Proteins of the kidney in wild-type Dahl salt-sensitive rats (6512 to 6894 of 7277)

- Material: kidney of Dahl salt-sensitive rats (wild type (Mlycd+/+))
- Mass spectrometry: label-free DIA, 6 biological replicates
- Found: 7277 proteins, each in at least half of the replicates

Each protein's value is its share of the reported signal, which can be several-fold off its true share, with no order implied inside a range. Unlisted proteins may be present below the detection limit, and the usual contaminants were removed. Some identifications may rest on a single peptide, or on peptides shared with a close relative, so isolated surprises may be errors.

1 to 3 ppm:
gene,description
A0A0G2K557,
A0A8I5ZP84,
A0A8I5ZZR2,
A0A8I6A583,
A0A8I6ABB9,
A0A8I6AU21,
A0A8I6AVM8,
A0A8I6G409,
A0A8I6GHL9,
A0A8J8XLI9,
AABR07006081.1,Golgi apparatus membrane protein TVP23 homolog
AABR07065782.1,Ig-like domain-containing protein
Abcc1,Multidrug resistance-associated protein 1
Abcd1,ATP-binding cassette sub-family D member 1
Abl2,Tyrosine-protein kinase
Adarb1,Double-stranded RNA-specific editase 1
Adgre1,Adhesion G protein-coupled receptor E2
Adipor1,Adiponectin receptor 1
Afg2b,ATPase family gene 2 protein homolog B
Alg1,Chitobiosyldiphosphodolichol beta-mannosyltransferase
Ank2,Ankyrin 2
Ankle2,Ankyrin repeat and LEM domain-containing protein 2
Ankrd27,Ankyrin repeat domain 27
Ap5s1,Adaptor related protein complex 5 subunit sigma 1
Apobr,Apolipoprotein B receptor
Aptx,Aprataxin
Arhgap31,Rho GTPase activating protein 31
Arid4a,AT-rich interactive domain-containing protein 4A
Arid4b,AT-rich interactive domain-containing protein 4B
Arnt,Aryl hydrocarbon receptor nuclear translocator
Arrb2,Beta-arrestin-2
Atf2,Cyclic AMP-dependent transcription factor ATF-2
Atp2c1,Calcium-transporting ATPase type 2C member 1
Atrx,Transcriptional regulator ATRX
Azi2,5-azacytidine-induced protein 2
B0BNE1,
B1WBU0,
B4galt3,"Beta-1,4-galactosyltransferase 3"
B9d2,B9 domain-containing protein 2
Bfar,Bifunctional apoptosis regulator
Bin3,Bridging integrator 3
Borcs6,BLOC-1-related complex subunit 6
Bpgm,Phosphoglycerate mutase
Brd2,Bromodomain-containing protein 2
Brd9,Bromodomain-containing protein 9
Btbd9,BTB/POZ domain-containing protein 9
C10h17orf75,Similar to human chromosome 17 open reading frame 75
C13h2orf76,Similar to chromosome 2 open reading frame 76
C9h2orf88,Small membrane A-kinase anchor protein
C9h6orf132,Similar to human chromosome 6 open reading frame 132
C9orf72,Guanine nucleotide exchange factor C9orf72 homolog
Casd1,N-acetylneuraminate (7)9-O-acetyltransferase
Ccdc115,Vacuolar ATPase assembly protein VMA22
Ccdc88a,Coiled coil domain containing 88A
Ccdc97,Coiled-coil domain containing 97
Cd180,CD180 molecule
Cdh20,Cadherin-20
Cebpz,CCAAT/enhancer-binding protein zeta
Cep170,Centrosomal protein of 170 kDa
Cetn2,Centrin 2
Cfap157,Cilia- and flagella-associated protein 157
Cfap20,Cilia- and flagella-associated protein 20
Clstn1,Calsyntenin-1
Coa6,Cytochrome c oxidase assembly factor 6
Col3a1,Collagen alpha-1(III) chain
Col4a1,Collagen type IV alpha 1 chain
Col5a2,Collagen type V alpha 2 chain
Cops9,COP9 signalosome complex subunit 9
Cpeb2,Cytoplasmic polyadenylation element binding protein 2
Cpn1,Carboxypeptidase N catalytic chain
Cpne2,Copine-2
Cracd,Capping protein inhibiting regulator of actin dynamics
Crb2,Protein crumbs homolog 2
Crygs,Gamma-crystallin S
Ctdspl2,CTD small phosphatase-like protein 2
Cyb561d2,Transmembrane reductase CYB561D2
Cyp2c55,Cytochrome P450 2C55
Cyp7b1,25-hydroxycholesterol 7-alpha-hydroxylase
D3ZWS8,
Daxx,Death domain-associated protein 6
Ddx31,ATP-dependent RNA helicase
Ddx59,Probable ATP-dependent RNA helicase DDX59
Def8,Differentially expressed in FDCP 8 homolog
Dhrs2,Dehydrogenase/reductase SDR family member 4
Dhx8,ATP-dependent RNA helicase DHX8
Dipk1a,Divergent protein kinase domain 1A
Dlc1,Rho GTPase-activating protein 7
Dnajc1,DnaJ homolog subfamily C member 1
Dnm1,Dynamin-1
Dock4,Dedicator of cytokinesis protein 4
Dsg2,Desmoglein 2
Dvl3,Dishevelled segment polarity protein 3
Efnb1,Ephrin-B1
Elp5,Elongator complex protein 5
Epg5,Ectopic P-granules 5 autophagy tethering factor
Eps8l1,Epidermal growth factor receptor kinase substrate 8-like protein 1
Erbb2,Receptor tyrosine-protein kinase erbB-2
Ercc3,General transcription and DNA repair factor IIH helicase/translocase subunit XPB
Esrrg,Estrogen-related receptor gamma
Exosc1,Exosome complex component CSL4
Ext1,Exostosin-1
F1LTW9,
F1M2M6,
Fam13b,Protein FAM13B
Fas,Tumor necrosis factor receptor superfamily member 6
Fbxo30,F-box only protein 30
Fbxo38,F-box protein 38
Fbxw17,F-box and WD-40 domain protein 17
Fchsd1,F-BAR and double SH3 domains protein 1
Fez2,Fasciculation and elongation protein zeta-2
Fis1,Mitochondrial fission 1 protein
Fiz1,FLT3-interacting zinc finger 1
Flrt2,Leucine-rich repeat transmembrane protein FLRT2
Flt1,Vascular endothelial growth factor receptor 1
Fnbp4,Formin binding protein 4
Fpgs,Folylpolyglutamate synthase
Fyttd1,UAP56-interacting factor
Gnb3,Guanine nucleotide-binding protein G(I)/G(S)/G(T) subunit beta-3
Gnptab,N-acetylglucosamine-1-phosphotransferase subunits alpha/beta
Gorab,RAB6-interacting golgin
Gpatch8,G patch domain containing 8
Gsta5,Glutathione S-transferase alpha-5
Gtf2e2,Transcription initiation factor IIE subunit beta
Gtf2h3,General transcription factor IIH subunit 3
Gtpbp8,GTP-binding protein 8
Gvin1,"GTPase, very large interferon inducible 1"
Gzmk,Granzyme K
Hdac10,Polyamine deacetylase HDAC10
Hdac4,Histone deacetylase 4
Heg1,Heart development protein with EGF-like domains 1
Hmgcs1,"Hydroxymethylglutaryl-CoA synthase, cytoplasmic"
Hps3,Hermansky-Pudlak syndrome 3 protein homolog
Hspbap1,HSPB1-associated protein 1
Ift122,Intraflagellar transport protein 122 homolog
Ift172,Intraflagellar transport protein 172 homolog
Ift25,Intraflagellar transport 25
Ift57,Intraflagellar transport protein 57 homolog
Ift70b,Intraflagellar transport protein 70B
Ift74,Intraflagellar transport 74
Ino80c,INO80 complex subunit C
Inpp4b,"Type II inositol 3,4-bisphosphate 4-phosphatase"
Inpp5d,"Phosphatidylinositol 3,4,5-trisphosphate 5-phosphatase 1"
Ints5,Integrator complex subunit 5
Irf2bp1,Interferon regulatory factor 2 binding protein 1
Irf2bp2,Interferon regulatory factor 2 binding protein 2
Itgb4,Integrin beta-4
Jmjd7,Bifunctional peptidase and (3S)-lysyl hydroxylase JMJD7
Kat8,Histone acetyltransferase KAT8
Kdm5c,[histone H3]-trimethyl-L-lysine(4) demethylase
Kiaa1671,KIAA1671 homolog
Klhl7,Kelch-like protein 7
Klkb1,Plasma kallikrein
Lca5,Lebercilin
Lcp2,Lymphocyte cytosolic protein 2
Ldb3,LIM domain binding 3
Lims2,LIM and senescent cell antigen-like-containing domain protein
LOC134482366,Splicing factor YJU2
Lpin2,phosphatidate phosphatase
Luc7l3,Luc7-like protein
Lyst,Lysosomal-trafficking regulator
Madd,MAP kinase-activating death domain protein
Man2a2,Alpha-mannosidase
Mark1,Serine/threonine-protein kinase MARK1
Mast2,non-specific serine/threonine protein kinase
Mat1a,S-adenosylmethionine synthase isoform type-1
Mcmbp,Mini-chromosome maintenance complex-binding protein
Mcpt1,Mast cell protease 1
Med12,Mediator complex subunit 12
Mettl3,mRNA m(6)A methyltransferase
Mga,MAX gene-associated protein
Mical3,F-actin monooxygenase
Mideas,Mitotic deacetylase associated SANT domain protein
Mki67,Marker of proliferation Ki-67
Morc2,MORC family CW-type zinc finger 2
Mpzl3,Myelin protein zero-like 3
Msantd4,Myb/SANT-like DNA-binding domain-containing protein 4
Mtg1,Mitochondrial GTPase 1
Mthfsd,Methenyltetrahydrofolate synthase domain-containing protein
Mvb12a,Multivesicular body subunit 12A
Mvb12b,Multivesicular body subunit 12B
N4bp2l2,NEDD4-binding protein 2-like 2
Naaa,N-acylethanolamine-hydrolyzing acid amidase
Nab1,NGFI-A-binding protein 1
Nbr1,Next to BRCA1 gene 1 protein
Nf1,Neurofibromin
Nifk,MKI67 FHA domain-interacting nucleolar phosphoprotein
Nipa1,NIPA magnesium transporter 1
Nol7,Nucleolar protein 7
Nop53,Ribosome biogenesis protein NOP53
Nova2,NOVA alternative splicing regulator 2
Nr2f2,COUP transcription factor 2
Nrg1,"Pro-neuregulin-1, membrane-bound isoform"
Nrxn1,Neurexin-1
Nsd3,Nuclear receptor binding SET domain protein 3
Nthl1,Endonuclease III-like protein 1
Nuak2,NUAK family SNF1-like kinase 2
Obsl1,Obscurin-like protein 1
Orai3,Protein orai-3
Orc4,Origin recognition complex subunit 4
Oscp1,Protein OSCP1
Otud7b,ubiquitinyl hydrolase 1
P08932,T-kininogen 2
Pan2,PAN2-PAN3 deadenylation complex catalytic subunit Pan2
Paqr7,Progestin and adipoQ receptor family member 7
Pdlim3,PDZ and LIM domain protein 3
Pdss2,All trans-polyprenyl-diphosphate synthase PDSS2
Peak1,Inactive tyrosine-protein kinase PEAK1
Phc2,Polyhomeotic homolog 2
Phip,Pleckstrin homology domain interacting protein
Pik3ip1,Phosphoinositide-3-kinase-interacting protein 1
Poglut2,Protein O-glucosyltransferase 2
Pogz,Pogo transposable element derived with ZNF domain
Pole4,DNA polymerase epsilon subunit 4
Polr3c,DNA-directed RNA polymerase III subunit RPC3
Pom121,Nuclear envelope pore membrane protein POM 121
Pomgnt2,"Protein O-linked-mannose beta-1,4-N-acetylglucosaminyltransferase 2"
Ppp1r2,Protein phosphatase inhibitor 2
Prcc,Proline rich mitotic checkpoint control factor
Prex1,"Phosphatidylinositol 3,4,5-trisphosphate-dependent Rac exchanger 1 protein"
Prkab2,5'-AMP-activated protein kinase subunit beta-2
Prmt7,Protein arginine N-methyltransferase 7
Prr15l,Proline rich 15-like
Prrc2b,Proline-rich coiled-coil 2B
Prune2,Protein prune homolog 2
Ptgis,Prostacyclin synthase
Pth1r,Parathyroid hormone/parathyroid hormone-related peptide receptor
Pyroxd1,Pyridine nucleotide-disulfide oxidoreductase domain-containing protein 1
Q4G008,Uncharacterized protein KIAA0930 homolog
Q4QQV0,
Q6AXR1,
R3hcc1,R3H domain and coiled-coil containing 1
R3hdm1,R3H domain containing 1
Rab11fip1,Rab11 family-interacting protein 1
Rab20,Ras-related protein Rab-20
Rab31,Ras-related protein Rab-31
Rac2,small monomeric GTPase
Ralgapa1,Ral GTPase-activating protein subunit alpha-1
Ranbp6,Ran-binding protein 6
Rapgef2,Rap guanine nucleotide exchange factor 2
Rasal2,RAS protein activator like 2
Rbmx2,"RNA-binding motif protein, X-linked 2"
Rbx1,cullin-RING-type E3 NEDD8 transferase
Rere,Arginine-glutamic acid dipeptide repeats protein
Retreg2,Reticulophagy regulator 2
Rexo4,RNA exonuclease 4
Rfc3,Replication factor C subunit 3
Rhoc,Ras homolog family member C
Ric1,Protein RIC1 homolog
Rin3,Ras and Rab interactor 3
Ring1,E3 ubiquitin-protein ligase RING1
Rnase3,Eosinophil cationic protein
Rpl17l3,Large ribosomal subunit protein uL22
Rpusd2,RNA pseudouridine synthase domain containing 2
Rragd,Ras-related GTP-binding protein
Rspry1,Ring finger and SPRY domain containing 1
Rtf2,Replication termination factor 2
Rubcn,Rubicon autophagy regulator
Rundc1,RUN domain containing 1
Scarf2,"Scavenger receptor class F, member 2"
Scube3,"Signal peptide, CUB domain and EGF like domain containing 3"
Secisbp2l,SECIS binding protein 2-like
Septin1,Septin-1
Serac1,Protein SERAC1
Serinc1,Serine incorporator 1
Serpina9,Serpin family A member 9
Serpinb6b,"Serine (or cysteine) peptidase inhibitor, clade B, member 6b"
Serpine2,Glia-derived nexin
Sgo2,Shugoshin 2
Shb,SH2 domain containing adaptor protein B
Sike1,Suppressor of IKBKE 1
Slc16a5,Monocarboxylate transporter 6
Slc19a2,Thiamine transporter 1
Slc36a1,Proton-coupled amino acid transporter 1
Slc38a3,Sodium-coupled neutral amino acid transporter 3
Slc7a6os,Probable RNA polymerase II nuclear localization protein SLC7A6OS
Slco1a1,Solute carrier organic anion transporter family member 1A1
Slu7,Pre-mRNA-splicing factor SLU7
Smg1,Serine/threonine-protein kinase SMG1
Smim7,Small integral membrane protein 7
Snx19,Sorting nexin-19
Snx33,Sorting nexin
Sox6,Transcription factor SOX-6
Sp110,Sp110 nuclear body protein
Spats2l,SPATS2-like protein
Specc1,Sperm antigen with calponin homology and coiled-coil domains 1
Spen,Spen family transcriptional repressor
Spry4,Sprouty RTK signaling antagonist 4
Ssh1,protein-serine/threonine phosphatase
Stat5a,Signal transducer and activator of transcription 5A
Stau2,Double-stranded RNA-binding protein Staufen homolog 2
Stk36,Serine/threonine-protein kinase 36
Stom,Stomatin
Ston2,Stonin-2
Stpg4,Sperm-tail PG-rich repeat containing 4
Strada,STE20-related kinase adapter protein alpha
Tada2b,Transcriptional adaptor 2B
Taf7,TATA-box binding protein associated factor 7
Tango6,Transport and golgi organization 6 homolog
Tbc1d25,"TBC1 domain family, member 25"
Tfeb,Transcription factor EB
Tgfbr3,Transforming growth factor beta receptor type 3
Thada,tRNA (32-2'-O)-methyltransferase regulator THADA
Tmc3,Transmembrane channel-like protein
Tmcc3,Transmembrane and coiled-coil domain family 3
Tmed1,Transmembrane emp24 domain-containing protein 1
Tmem106b,Transmembrane protein 106B
Tmem131,Transmembrane protein 131
Tmem164,Transmembrane protein 164
Tp53i11,Tumor protein p53-inducible protein 11
Tpgs1,Tubulin polyglutamylase complex subunit 1
Tpx2,"TPX2, microtubule nucleation factor"
Tram1,Translocating chain-associated membrane protein 1
Trim11,E3 ubiquitin-protein ligase TRIM11
Trit1,tRNA dimethylallyltransferase
Trmt5,tRNA (guanine(37)-N1)-methyltransferase
Tspan15,Tetraspanin
Ttc17,Tetratricopeptide repeat protein 17
Tut1,Speckle targeted PIP5K1A-regulated poly(A) polymerase
Twsg1,Twisted gastrulation BMP signaling modulator 1
Ube2l6,Ubiquitin/ISG15-conjugating enzyme E2 L6
Urb1,URB1 ribosome biogenesis homolog
Usp11,Ubiquitin carboxyl-terminal hydrolase 11
Usp30,Ubiquitin carboxyl-terminal hydrolase 30
Usp33,Ubiquitin carboxyl-terminal hydrolase
Utp3,Something about silencing protein 10
Vasn,Vasorin
Vezf1,Vascular endothelial zinc finger 1
Vps13b,Vacuolar protein sorting 13 homolog B
Wdcp,WD repeat and coiled-coil-containing protein
Wdr59,WD repeat domain 59
Whamm,"WASP homolog associated with actin, golgi membranes and microtubules"
Whr1,Serine/threonine kinase 19
Wipf3,WAS/WASL-interacting protein family member 3
Wipi1,"WD repeat domain, phosphoinositide interacting 1"
Ypel5,Protein yippee-like
Zc3h7a,Zinc finger CCCH type containing 7 A
Zfc3h1,"Zinc finger, C3H1-type containing"
Zfp330,Zinc finger protein 330
Zfp362,Zinc finger protein 362
Zfp644,Zinc finger protein 644
Zfp654,Zinc finger protein 654
Zfp804b,Zinc finger protein 804B
Zfp91,E3 ubiquitin-protein ligase ZFP91
Znf513,Zinc finger protein 513
Znf622,Cytoplasmic 60S subunit biogenesis factor ZNF622

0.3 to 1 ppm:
gene_name,name
A0A8I5ZU42,
A0A8I6AP78,
Aatf,Protein AATF
Acvr1b,Activin receptor type-1B
Arhgap6,Rho GTPase activating protein 6
Atf7ip,Activating transcription factor 7 interacting protein
Atg101,Autophagy-related protein 101
Cfhr2l1,Cfh protein
Dclk1,Serine/threonine-protein kinase DCLK1
Dhx57,RNA helicase
Ercc4,"ERCC excision repair 4, endonuclease catalytic subunit"
Gjb1,Gap junction beta-1 protein
Hsf1,Heat shock transcription factor 1
Ildr2,Immunoglobulin-like domain containing receptor 2
Kctd18,Potassium channel tetramerization domain containing 18
Klhl26,Kelch-like family member 26
Larp1b,La ribonucleoprotein 1B
Leng8,Leukocyte receptor cluster member 8
Mageb10,MAGE family member B10
Msln,Mesothelin
Mtss2,MTSS I-BAR domain containing 2
Mybpc3,"Myosin-binding protein C, cardiac-type"
Nip7,60S ribosome subunit biogenesis protein NIP7 homolog
Phrf1,PHD and RING finger domain-containing protein 1
Pibf1,Progesterone immunomodulatory binding factor 1
Q5XID8,
Rftn2,Raftlin family member 2
Rnaseh1,Ribonuclease H1
Rps12l5,40S ribosomal protein S12
Scgb2b2,"Secretoglobin, family 2B, member 2"
Sgms2,Phosphatidylcholine:ceramide cholinephosphotransferase 2
Spats2,"Spermatogenesis associated, serine-rich 2"
St6galnac2,"alpha-N-acetylgalactosaminide alpha-2,6-sialyltransferase"
Ttc9,Tetratricopeptide repeat domain 9
U2af1l4,Splicing factor U2AF 26 kDa subunit
Usp38,ubiquitinyl hydrolase 1
Utp25,U3 small nucleolar RNA-associated protein 25 homolog
Zeb1,Zinc finger E-box-binding homeobox 1